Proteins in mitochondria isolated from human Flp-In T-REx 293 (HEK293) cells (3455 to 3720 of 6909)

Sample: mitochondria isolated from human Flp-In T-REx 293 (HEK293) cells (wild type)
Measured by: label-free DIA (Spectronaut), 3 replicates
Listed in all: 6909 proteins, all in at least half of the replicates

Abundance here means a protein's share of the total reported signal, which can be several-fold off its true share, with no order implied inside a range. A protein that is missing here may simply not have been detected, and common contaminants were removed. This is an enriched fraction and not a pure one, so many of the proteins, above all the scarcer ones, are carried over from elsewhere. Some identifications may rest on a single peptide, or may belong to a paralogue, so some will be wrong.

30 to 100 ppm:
gene,accession,protein,known location
ABCF2,Q9UG63,ATP-binding cassette sub-family F member 2,
ABHD13,Q7L211,Protein ABHD13,membrane
ACBD3,Q9H3P7,Golgi resident protein GCP60,Golgi and mitochondrion
ACTL6A,O96019,Actin-like protein 6A,nucleus
ACYP2,P14621,Acylphosphatase-2,
ADAM17,P78536,Disintegrin and metalloproteinase domain-containing protein 17,cell membrane
AMPD2,Q01433,AMP deaminase 2,
ANK2,Q01484,Ankyrin-2,cytoplasm and cytoskeleton
ANOS1,P23352,Anosmin-1,cell membrane and secreted
APEH,P13798,Acylamino-acid-releasing enzyme,cytoplasm
APOBEC3F,Q8IUX4,DNA dC->dU-editing enzyme APOBEC-3F,cytoplasm and p-body
ARID2,Q68CP9,AT-rich interactive domain-containing protein 2,nucleus
ATG9A,Q7Z3C6,Autophagy-related protein 9A,preautophagosomal structure membrane and cytoplasmic vesicle
ATOX1,O00244,Copper transport protein ATOX1,
ATP13A2,Q9NQ11,Polyamine-transporting ATPase 13A2,lysosome and late endosome membrane
ATP1B2,P14415,Sodium/potassium-transporting ATPase subunit beta-2,cell membrane
AURKB,Q96GD4,Aurora kinase B,nucleus and chromosome
BAG4,O95429,BAG family molecular chaperone regulator 4,cytoplasm
BCL2,P10415,Apoptosis regulator Bcl-2,mitochondrion and nucleus
BMP7,P18075,Bone morphogenetic protein 7,secreted
BOD1,Q96IK1,Biorientation of chromosomes in cell division protein 1,cytoplasm and cytoskeleton
BST2,Q10589,Bone marrow stromal antigen 2,Golgi and cell membrane
C19orf25,Q9UFG5,UPF0449 protein C19orf25,
C6orf47,O95873,Uncharacterized protein C6orf47,
CACNA2D2,Q9NY47,Voltage-dependent calcium channel subunit alpha-2/delta-2,membrane
CARS1,P49589,"Cysteine--tRNA ligase, cytoplasmic",cytoplasm
CBR4,Q8N4T8,3-oxoacyl-[acyl-carrier-protein] reductase,mitochondrion
CCAR1,Q8IX12,Cell division cycle and apoptosis regulator protein 1,cytoplasm and perinuclear region
CCDC25,Q86WR0,Coiled-coil domain-containing protein 25,cell membrane and endomembrane system
CCDC6,Q16204,Coiled-coil domain-containing protein 6,cytoplasm and cytoskeleton
CCNA2,P20248,Cyclin-A2,nucleus and cytoplasm
CCNB2,O95067,G2/mitotic-specific cyclin-B2,
CDC26,Q8NHZ8,Anaphase-promoting complex subunit CDC26,nucleus
CDK2AP1,O14519,Cyclin-dependent kinase 2-associated protein 1,nucleus and chromosome
CEP131,Q9UPN4,Centrosomal protein of 131 kDa,cytoplasm and cytoskeleton
CEP170,Q5SW79,Centrosomal protein of 170 kDa,cytoplasm and cytoskeleton
CGGBP1,Q9UFW8,CGG triplet repeat-binding protein 1,nucleus
CGN,Q9P2M7,Cingulin,cell junction and tight junction
CLASP2,O75122,CLIP-associating protein 2,cytoplasm and cytoskeleton
CLUH,O75153,Clustered mitochondria protein homolog,cytoplasm and cytoplasmic granule
CMAS,Q8NFW8,N-acylneuraminate cytidylyltransferase,nucleus
CNNM4,Q6P4Q7,Metal transporter CNNM4,cell membrane
CNOT10,Q9H9A5,CCR4-NOT transcription complex subunit 10,cytoplasm and nucleus
COASY,Q13057,Bifunctional coenzyme A synthase,cytoplasm and mitochondrion
COPB2,P35606,Coatomer subunit beta',cytoplasm and cytosol
COPS4,Q9BT78,COP9 signalosome complex subunit 4,cytoplasm and nucleus
COX6A1,P12074,"Cytochrome c oxidase subunit 6A1, mitochondrial",mitochondrion
CRK,P46108,Adapter molecule crk,cytoplasm and cell membrane
CRLS1,Q9UJA2,Cardiolipin synthase (CMP-forming),mitochondrion
CSTF2T,Q9H0L4,Cleavage stimulation factor subunit 2 tau variant,nucleus
CTDSP1,Q9GZU7,Carboxy-terminal domain RNA polymerase II polypeptide A small phosphatase 1,nucleus
CUL3,Q13618,Cullin-3,nucleus and Golgi
DCLK1,O15075,Serine/threonine-protein kinase DCLK1,
DCP1B,Q8IZD4,mRNA-decapping enzyme 1B,cytoplasm and nucleus
DHX29,Q7Z478,ATP-dependent RNA helicase DHX29,cytoplasm
DIMT1,Q9UNQ2,Dimethyladenosine transferase,nucleus and nucleoplasm
DIP2C,Q9Y2E4,Disco-interacting protein 2 homolog C,
DIPK1A,Q5T7M9,Divergent protein kinase domain 1A,endoplasmic reticulum
DKC1,O60832,H/ACA ribonucleoprotein complex subunit DKC1,nucleus and nucleolus
DNAJB6,O75190,DnaJ homolog subfamily B member 6,cytoplasm and perinuclear region
DST,Q03001,Dystonin,cytoplasm and cytoskeleton
DVL1,O14640,Segment polarity protein dishevelled homolog DVL-1,cell membrane and cytoplasm
EDEM3,Q9BZQ6,ER degradation-enhancing alpha-mannosidase-like protein 3,endoplasmic reticulum
EEF1A2,Q05639,Elongation factor 1-alpha 2,endoplasmic reticulum
EIF2A,Q9BY44,Eukaryotic translation initiation factor 2A,
ERAP2,Q6P179,Endoplasmic reticulum aminopeptidase 2,endoplasmic reticulum
ERC1,Q8IUD2,ELKS/Rab6-interacting/CAST family member 1,cytoplasm and cytoskeleton
ETNK1,Q9HBU6,Ethanolamine kinase 1,cytoplasm
EXOC1,Q9NV70,Exocyst complex component 1,midbody and midbody ring
EXOC6B,Q9Y2D4,Exocyst complex component 6B,
EXOSC1,Q9Y3B2,Exosome complex component CSL4,nucleus and nucleolus
FAM107B,Q9H098,Protein FAM107B,
FAM171A1,Q5VUB5,Protein FAM171A1,cell membrane
FAM8A1,Q9UBU6,Protein FAM8A1,membrane
FAM98A,Q8NCA5,Protein FAM98A,
FAR2,Q96K12,Fatty acyl-CoA reductase 2,peroxisome
FZD2,Q14332,Frizzled-2,membrane and cell membrane
GAR1,Q9NY12,H/ACA ribonucleoprotein complex subunit 1,nucleus and nucleolus
GAS1,P54826,Growth arrest-specific protein 1,cell membrane
GDAP1,Q8TB36,Ganglioside-induced differentiation-associated protein 1,mitochondrion and cytoplasm
GJC1,P36383,Gap junction gamma-1 protein,cell membrane and cell junction
GLE1,Q53GS7,mRNA export factor GLE1,nucleus and cytoplasm
GNA12,Q03113,Guanine nucleotide-binding protein subunit alpha-12,cell membrane and lateral cell membrane
GOT1,P17174,"Aspartate aminotransferase, cytoplasmic",cytoplasm
GPALPP1,Q8IXQ4,GPALPP motifs-containing protein 1,
GPC3,P51654,Glypican-3,cell membrane
GSK3B,P49841,Glycogen synthase kinase-3 beta,cytoplasm and nucleus
GYS1,P13807,"Glycogen [starch] synthase, muscle",
HAUS6,Q7Z4H7,HAUS augmin-like complex subunit 6,cytoplasm and cytoskeleton
HDGFL3,Q9Y3E1,Hepatoma-derived growth factor-related protein 3,nucleus
HMGCS1,Q01581,"Hydroxymethylglutaryl-CoA synthase, cytoplasmic",cytoplasm
HP1BP3,Q5SSJ5,Heterochromatin protein 1-binding protein 3,nucleus and chromosome
HSPA2,P54652,Heat shock-related 70 kDa protein 2,cytoplasm and cytoskeleton
HSPA4L,O95757,Heat shock 70 kDa protein 4L,cytoplasm and nucleus
ICOSLG,O75144,ICOS ligand,cell membrane
IK,Q13123,Protein Red,nucleus and nucleoplasm
IMMP2L,Q96T52,Mitochondrial inner membrane protease subunit 2,mitochondrion
IRAK1,P51617,Interleukin-1 receptor-associated kinase 1,cytoplasm and nucleus
ITCH,Q96J02,E3 ubiquitin-protein ligase Itchy homolog,cell membrane and cytoplasm
ITM2C,Q9NQX7,Integral membrane protein 2C,lysosome and cell membrane
ITSN2,Q9NZM3,Intersectin-2,cytoplasm
JAK1,P23458,Tyrosine-protein kinase JAK1,endomembrane system
JAM2,P57087,Junctional adhesion molecule B,cell membrane and cell junction
JMY,Q8N9B5,Junction-mediating and -regulatory protein,nucleus and cytoplasmic vesicle
KATNB1,Q9BVA0,Katanin p80 WD40 repeat-containing subunit B1,cytoplasm and cytoskeleton
KCTD3,Q9Y597,BTB/POZ domain-containing protein KCTD3,cell membrane
KIF4A,O95239,Chromosome-associated kinesin KIF4A,nucleus and cytoplasm
KNL1,Q8NG31,Outer kinetochore KNL1 complex subunit KNL1,nucleus and chromosome
KRR1,Q13601,KRR1 small subunit processome component homolog,nucleus and nucleolus
KTI12,Q96EK9,Protein KTI12 homolog,
KXD1,Q9BQD3,KxDL motif-containing protein 1,lysosome
LAMA5,O15230,Laminin subunit alpha-5,secreted and extracellular space
LDLR,P01130,Low-density lipoprotein receptor,cell membrane and membrane
LDLRAP1,Q5SW96,Low density lipoprotein receptor adapter protein 1,cytoplasm
LEMD3,Q9Y2U8,Inner nuclear membrane protein Man1,nucleus
LETM2,Q2VYF4,"LETM1 domain-containing protein LETM2, mitochondrial",mitochondrion
LMBRD2,Q68DH5,G-protein coupled receptor-associated protein LMBRD2,cell membrane
LPGAT1,Q92604,Acyl-CoA:lysophosphatidylglycerol acyltransferase 1,endoplasmic reticulum
LRCH4,O75427,Leucine-rich repeat and calponin homology domain-containing protein 4,cell membrane
LRFN3,Q9BTN0,Leucine-rich repeat and fibronectin type-III domain-containing protein 3,cell membrane and cell projection
LRRC4B,Q9NT99,Leucine-rich repeat-containing protein 4B,membrane and presynaptic cell membrane
MACO1,Q8N5G2,Macoilin,nucleus and cell projection
MAP2K2,P36507,Dual specificity mitogen-activated protein kinase kinase 2,cytoplasm and membrane
MAP7D1,Q3KQU3,MAP7 domain-containing protein 1,cytoplasm and cytoskeleton
MAT2A,P31153,S-adenosylmethionine synthase isoform type-2,
MAZ,P56270,Myc-associated zinc finger protein,nucleus
MBNL1,Q9NR56,Muscleblind-like protein 1,nucleus and cytoplasm
MCM6,Q14566,DNA replication licensing factor MCM6,nucleus and chromosome
MED16,Q9Y2X0,Mediator of RNA polymerase II transcription subunit 16,nucleus
MERTK,Q12866,Tyrosine-protein kinase Mer,cell membrane
METAP1,P53582,Methionine aminopeptidase 1,cytoplasm
METTL15,A6NJ78,12S rRNA N(4)-cytidine methyltransferase METTL15,mitochondrion
MFN1,Q8IWA4,Mitofusin-1,mitochondrion and cytoplasm
MICALL1,Q8N3F8,MICAL-like protein 1,recycling endosome membrane and late endosome membrane
MINDY3,Q9H8M7,Ubiquitin carboxyl-terminal hydrolase MINDY-3,nucleus
MLYCD,O95822,"Malonyl-CoA decarboxylase, mitochondrial",cytoplasm and mitochondrion
MMTAG2,Q9BU76,Multiple myeloma tumor-associated protein 2,
MRFAP1,Q9Y605,MORF4 family-associated protein 1,nucleus and cytoplasm
MRPS18C,Q9Y3D5,Small ribosomal subunit protein bS18m,mitochondrion
MSI1,O43347,RNA-binding protein Musashi homolog 1,cytoplasm and nucleus
MTA1,Q13330,Metastasis-associated protein MTA1,nucleus and cytoplasm
MTERF2,Q49AM1,"Transcription termination factor 2, mitochondrial",mitochondrion
MYO1E,Q12965,Unconventional myosin-Ie,cytoplasm and cytoskeleton
MYO5A,Q9Y4I1,Unconventional myosin-Va,
NAAA,Q02083,N-acylethanolamine-hydrolyzing acid amidase,lysosome and membrane
NCEH1,Q6PIU2,Neutral cholesterol ester hydrolase 1,cell membrane and microsome
NCK1,P16333,SH2/SH3 adapter protein NCK1,cytoplasm and endoplasmic reticulum
NDRG3,Q9UGV2,Protein NDRG3,
NDUFAF6,Q330K2,"NADH dehydrogenase (ubiquinone) complex I, assembly factor 6",mitochondrion and cytoplasm
NEDD4L,Q96PU5,E3 ubiquitin-protein ligase NEDD4-like,cytoplasm and Golgi
NEFL,P07196,Neurofilament light polypeptide,cell projection and axon
NETO2,Q8NC67,Neuropilin and tolloid-like protein 2,membrane
NIF3L1,Q9GZT8,NIF3-like protein 1,cytoplasm and nucleus
NOL11,Q9H8H0,Nucleolar protein 11,nucleus and nucleolus
NOS1AP,O75052,Carboxyl-terminal PDZ ligand of neuronal nitric oxide synthase protein,cell projection and filopodium
NRP2,O60462,Neuropilin-2,membrane and secreted
NT5C,Q8TCD5,"5'(3')-deoxyribonucleotidase, cytosolic type",cytoplasm
NUBP2,Q9Y5Y2,Cytosolic Fe-S cluster assembly factor NUBP2,nucleus and cytoplasm
NUDT16,Q96DE0,U8 snoRNA-decapping enzyme,nucleus and nucleoplasm
NUDT4,Q9NZJ9,Diphosphoinositol polyphosphate phosphohydrolase 2,cytoplasm
NUDT8,Q8WV74,Mitochondrial coenzyme A diphosphatase NUDT8,mitochondrion
NUP42,O15504,Nucleoporin NUP42,nucleus and nuclear pore complex
OTUB1,Q96FW1,Ubiquitin thioesterase OTUB1,cytoplasm
P2RX4,Q99571,P2X purinoceptor 4,cell membrane and lysosome
PALM2AKAP2,Q9Y2D5,PALM2-AKAP2 fusion protein,apical cell membrane
PARD3,Q8TEW0,Partitioning defective 3 homolog,cytoplasm and endomembrane system
PBK,Q96KB5,Lymphokine-activated killer T-cell-originated protein kinase,
PBXIP1,Q96AQ6,Pre-B-cell leukemia transcription factor-interacting protein 1,cytoplasm and cytoskeleton
PDCD4,Q53EL6,Programmed cell death protein 4,nucleus and cytoplasm
PDPR,Q8NCN5,"Pyruvate dehydrogenase phosphatase regulatory subunit, mitochondrial",mitochondrion
PEX10,O60683,Peroxisome biogenesis factor 10,peroxisome
PEX6,Q13608,Peroxisomal ATPase PEX6,cytoplasm and cytosol
PFAS,O15067,Phosphoribosylformylglycinamidine synthase,cytoplasm
PFKL,P17858,"ATP-dependent 6-phosphofructokinase, liver type",cytoplasm
PGS1,Q32NB8,"CDP-diacylglycerol--glycerol-3-phosphate 3-phosphatidyltransferase, mitochondrial",mitochondrion
PIK3C2A,O00443,Phosphatidylinositol 4-phosphate 3-kinase C2 domain-containing subunit alpha,cell membrane and cytoplasmic vesicle
PIK3CD,O00329,"Phosphatidylinositol 4,5-bisphosphate 3-kinase catalytic subunit delta isoform",cytoplasm
PIMREG,Q9BSJ6,Protein PIMREG,nucleus and nucleolus
PIP4K2C,Q8TBX8,Phosphatidylinositol 5-phosphate 4-kinase type-2 gamma,endoplasmic reticulum and cytoplasm
PLCL2,Q9UPR0,Inactive phospholipase C-like protein 2,cytoplasm
PLXNA2,O75051,Plexin-A2,cell membrane
PNO1,Q9NRX1,RNA-binding protein PNO1,nucleus and nucleolus
PPM1L,Q5SGD2,Protein phosphatase 1L,membrane
PPTC7,Q8NI37,Protein phosphatase PTC7 homolog,mitochondrion
PRC1,O43663,Protein regulator of cytokinesis 1,nucleus and cytoplasm
PRKAB1,Q9Y478,5'-AMP-activated protein kinase subunit beta-1,
PRP4K,Q13523,Serine/threonine-protein kinase PRP4 homolog,nucleus and chromosome
PRR11,Q96HE9,Proline-rich protein 11,cytoplasm and nucleus
PSMB4,P28070,Proteasome subunit beta type-4,cytoplasm and nucleus
PSMD1,Q99460,26S proteasome non-ATPase regulatory subunit 1,
PSMD9,O00233,26S proteasome non-ATPase regulatory subunit 9,
PSME1,Q06323,Proteasome activator complex subunit 1,
PTBP2,Q9UKA9,Polypyrimidine tract-binding protein 2,nucleus
PTBP3,O95758,Polypyrimidine tract-binding protein 3,
PTPRS,Q13332,Receptor-type tyrosine-protein phosphatase S,cell membrane and cell projection
PWP2,Q15269,Periodic tryptophan protein 2 homolog,nucleus and nucleolus
RAD21,O60216,Double-strand-break repair protein rad21 homolog,nucleus and chromosome
RNF170,Q96K19,E3 ubiquitin-protein ligase RNF170,endoplasmic reticulum
RPL37A,P61513,Large ribosomal subunit protein eL43,cytoplasm
RRP1,P56182,Ribosomal RNA processing protein 1 homolog A,nucleus and nucleolus
SAPCD2,Q86UD0,Suppressor APC domain-containing protein 2,cytoplasm and nucleus
SDC4,P31431,Syndecan-4,membrane and secreted
SDK2,Q58EX2,Protein sidekick-2,cell membrane and synapse
SEC23IP,Q9Y6Y8,SEC23-interacting protein,cytoplasmic vesicle and copii-coated vesicle membrane
SEPHS1,P49903,"Selenide, water dikinase 1",cell membrane and nucleus
SEPTIN8,Q92599,Septin-8,cytoplasm and cytoskeleton
SHC1,P29353,SHC-transforming protein 1,cytoplasm and cell junction
SHKBP1,Q8TBC3,SH3KBP1-binding protein 1,lysosome
SIRPA,P78324,Tyrosine-protein phosphatase non-receptor type substrate 1,membrane
SLC19A2,O60779,Thiamine transporter 1,cell membrane
SLC38A9,Q8NBW4,Neutral amino acid transporter 9,lysosome and late endosome membrane
SLC44A2,Q8IWA5,Choline transporter-like protein 2,cell membrane and mitochondrion
SMDT1,Q9H4I9,"Essential MCU regulator, mitochondrial",mitochondrion
SMIM1,B2RUZ4,Small integral membrane protein 1,cell membrane
SNAP47,Q5SQN1,Synaptosomal-associated protein 47,endomembrane system and cytoplasm
SNX17,Q15036,Sorting nexin-17,cytoplasm and early endosome
SPAG9,O60271,C-Jun-amino-terminal kinase-interacting protein 4,cytoplasm and perinuclear region
SQLE,Q14534,Squalene monooxygenase,microsome membrane and endoplasmic reticulum
SRP72,O76094,Signal recognition particle subunit SRP72,cytoplasm and endoplasmic reticulum
STOML1,Q9UBI4,Stomatin-like protein 1,membrane and late endosome membrane
STRIP1,Q5VSL9,Striatin-interacting protein 1,cytoplasm
STRN4,Q9NRL3,Striatin-4,cytoplasm
SUFU,Q9UMX1,Suppressor of fused homolog,cytoplasm and nucleus
SUPT4H1,P63272,Transcription elongation factor SPT4,nucleus
SVIL,O95425,Supervillin,cell membrane and cytoplasm
TENM3,Q9P273,Teneurin-3,cell membrane and cell projection
TFAP2A,P05549,Transcription factor AP-2-alpha,nucleus
TFCP2,Q12800,Alpha-globin transcription factor CP2,nucleus
THOC3,Q96J01,THO complex subunit 3,nucleus
TJP2,Q9UDY2,Tight junction protein 2,cell junction and adherens junction
TMEM104,Q8NE00,Transmembrane protein 104,membrane
TMEM231,Q9H6L2,Transmembrane protein 231,cell projection and cilium membrane
TMEM63A,O94886,Mechanosensitive cation channel TMEM63A,lysosome and early endosome membrane
TMOD1,P28289,Tropomodulin-1,cytoplasm and cytoskeleton
TOLLIP,Q9H0E2,Toll-interacting protein,cytoplasm and endosome
TOMM40L,Q969M1,Mitochondrial import receptor subunit TOM40B,mitochondrion
TOP1MT,Q969P6,"DNA topoisomerase I, mitochondrial",mitochondrion
TRAPPC6B,Q86SZ2,Trafficking protein particle complex subunit 6B,Golgi and endoplasmic reticulum
TRIP11,Q15643,Thyroid receptor-interacting protein 11,Golgi and cytoplasm
TSN,Q15631,Translin,cytoplasm and nucleus
TSPAN14,Q8NG11,Tetraspanin-14,cell membrane
TTC1,Q99614,Tetratricopeptide repeat protein 1,
TTC7B,Q86TV6,Tetratricopeptide repeat protein 7B,cytoplasm and cytosol
TTLL12,Q14166,Tubulin--tyrosine ligase-like protein 12,cytoplasm and midbody
TUBGCP2,Q9BSJ2,Gamma-tubulin complex component 2,cytoplasm and cytoskeleton
TUSC3,Q13454,Dolichyl-diphosphooligosaccharide--protein glycosyltransferase subunit TUSC3,endoplasmic reticulum
TWF2,Q6IBS0,Twinfilin-2,cytoplasm and cytoskeleton
UACA,Q9BZF9,Uveal autoantigen with coiled-coil domains and ankyrin repeats,nucleus and cytoplasm
UBE2J2,Q8N2K1,Ubiquitin-conjugating enzyme E2 J2,endoplasmic reticulum
UGT8,Q16880,2-hydroxyacylsphingosine 1-beta-galactosyltransferase,membrane and endoplasmic reticulum
USE1,Q9NZ43,Vesicle transport protein USE1,endoplasmic reticulum
USO1,O60763,General vesicular transport factor p115,cytoplasm and cytosol
USP39,Q53GS9,Ubiquitin carboxyl-terminal hydrolase 39,nucleus
USP5,P45974,Ubiquitin carboxyl-terminal hydrolase 5,cytoplasm and stress granule
UST,Q9Y2C2,Uronyl 2-sulfotransferase,Golgi
VASP,P50552,Vasodilator-stimulated phosphoprotein,cytoplasm and cytoskeleton
VPS36,Q86VN1,Vacuolar protein-sorting-associated protein 36,cytoplasm and endosome
VPS53,Q5VIR6,Vacuolar protein sorting-associated protein 53 homolog,Golgi and endosome membrane
WAPL,Q7Z5K2,Wings apart-like protein homolog,nucleus and chromosome
YIF1A,O95070,Protein YIF1A,endoplasmic reticulum and Golgi
YTHDC1,Q96MU7,YTH domain-containing protein 1,nucleus
YTHDC2,Q9H6S0,3'-5' RNA helicase YTHDC2,cytoplasm and perinuclear region
ZC3H4,Q9UPT8,Zinc finger CCCH domain-containing protein 4,chromosome
ZFYVE26,Q68DK2,Zinc finger FYVE domain-containing protein 26,cytoplasm and cytoskeleton
ZNF428,Q96B54,Zinc finger protein 428,
ZW10,O43264,Centromere/kinetochore protein zw10 homolog,cytoplasm and endoplasmic reticulum